## PE O-36:2

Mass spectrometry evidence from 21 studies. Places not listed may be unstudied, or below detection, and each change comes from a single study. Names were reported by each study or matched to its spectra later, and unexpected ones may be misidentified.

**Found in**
  liver (Mus musculus) [6 studies]
  HCT116 cells (Homo sapiens) [1 study]
  brain organoids (Homo sapiens) [1 study]
  stool (Homo sapiens) [1 study]
  HEK293T cells (Homo sapiens) [1 study]
  A375 cells (Homo sapiens) [1 study]
  blood serum (Homo sapiens) [1 study]
  MIA PaCa-2 cells (Homo sapiens) [1 study]
  frontal cortex (Homo sapiens) [1 study]
  adrenal gland (Mus musculus) [1 study]
  feces (Mus musculus) [1 study]
  epididymal adipose tissue (Mus musculus) [1 study]
  cerebral cortex (Mus musculus) [1 study]
  skeletal muscle (Mus musculus) [1 study]
  brain (Mus musculus) [1 study]
  spinal cord (Mus musculus) [1 study]
  blood serum (Mus musculus) [1 study]
  heart (Mus musculus) [1 study]
  blood plasma (Mus musculus) [1 study]
  CD8+ T cells (Mus musculus) [1 study]
  blood serum (Rattus norvegicus) [1 study]

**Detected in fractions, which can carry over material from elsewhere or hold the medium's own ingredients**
  blood plasma, HDL (Homo sapiens) [1 study]
  frontal cortex, extracellular vesicles (Homo sapiens) [1 study]
  skeletal muscle, mitochondria (Mus musculus) [1 study]

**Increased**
  phosphoethanolamine (1 day) vs control medium — activated OT-I CD8+ T cells from mice expanded in culture — 9.3x (n=5)
  phosphoethanolamine (3 days) vs control medium — activated OT-I CD8+ T cells from mice expanded in culture — 7x (n=5)
  phosphoethanolamine (5 days) vs control medium — activated OT-I CD8+ T cells from mice expanded in culture — 13x (n=5)
  aged (112 weeks) vs young (8 weeks) — femoral muscle of male C57BL/6J mice — 1.5x (n=5)

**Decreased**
  Cre-positive (Myrf loss) vs Cre-negative, 12 weeks after tamoxifen — brain of Plp1-iCKO-Myrf mice — 2.8x (n=5)
  Cre-positive (Myrf loss) vs Cre-negative, 18 weeks after tamoxifen — brain of Plp1-iCKO-Myrf mice — 2.4x (n=6)
  Cre-positive (Myrf loss) vs Cre-negative, 24 weeks after tamoxifen — brain of Plp1-iCKO-Myrf mice — 1.8x (n=4)
  Cre-positive (Myrf loss) vs Cre-negative, 12 weeks after tamoxifen — spinal cord of Plp1-iCKO-Myrf mice — 3.5x (n=5)
  Cre-positive (Myrf loss) vs Cre-negative, 18 weeks after tamoxifen — spinal cord of Plp1-iCKO-Myrf mice — 3.4x (n=8)
  Cre-positive (Myrf loss) vs Cre-negative, 24 weeks after tamoxifen — spinal cord of Plp1-iCKO-Myrf mice — 2.5x (n=3)